## ATP5PF ATP synthase peripheral stalk subunit F6, mitochondrial, Sus scrofa

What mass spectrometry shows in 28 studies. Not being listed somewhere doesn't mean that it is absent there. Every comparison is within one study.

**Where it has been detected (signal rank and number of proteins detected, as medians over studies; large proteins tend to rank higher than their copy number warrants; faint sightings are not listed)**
- heart left ventricle  no. 100 of 2400 (2 studies, 46 to 160)
- anterior pituitary cells  no. 230 of 6400 (1 study)
- longissimus dorsi muscle  no. 210 of 5100 (1 study)
- skeletal muscle  no. 84 of 780 (1 study)
- sperm  no. 210 of 1800 (1 study)
- pancreatic ductal organoids  no. 490 of 8300 (1 study)
- heart  no. 210 of 1400 (1 study)
- heart  no. 310 of 2400 (1 study)
- retina  no. 210 of 630 (2 studies, 210 to 220)
- proximal colon  no. 530 of 3500 (1 study)
- cerebral cortex  no. 630 of 4600 (1 study)
- glomerulus  no. 380 of 1400 (1 study)
- pancreas  no. 850 of 6500 (2 studies, 410 to 1300)
- fermented sausage (Sus scrofa with Lactococcus lactis)  no. 500 of 1900 (1 study)
- granulosa cells  no. 710 of 3700 (2 studies, 500 to 910)
- skeletal muscle  no. 520 of 1900 (2 studies, 240 to 790)
- airway leukocytes  no. 730 of 2400 (1 study)
- endometrium  no. 1100 of 5100 (1 study)
- vocal fold  no. 770 of 1600 (1 study)
- lung lower lobe  no. 1100 of 3200 (1 study)
- caudate nucleus  no. 1400 of 5100 (1 study)
- lung upper lobe  no. 1100 of 2900 (1 study)
- liver  no. 1600 of 5600 (1 study)
- lung  no. 1100 of 2400 (1 study)
- distal colon  no. 1300 of 3200 (1 study)
- sperm  no. 980 of 1700 (1 study)
- ileum  no. 1500 of 3300 (1 study)
- lung  no. 2400 of 4600 (1 study)
- duodenum  no. 2100 of 3500 (1 study)
- cecum  no. 2300 of 3500 (1 study)

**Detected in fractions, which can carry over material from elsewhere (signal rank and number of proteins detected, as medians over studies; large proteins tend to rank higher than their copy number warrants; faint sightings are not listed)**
- liver, microsomes  no. 32 of 240 (1 study)

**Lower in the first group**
- Duchenne muscular dystrophy model (DMD exon 52 deletion) vs wild type, in skeletal muscle (tibialis cranialis) of 3.5-month-old pigs: 1.5x (n=3)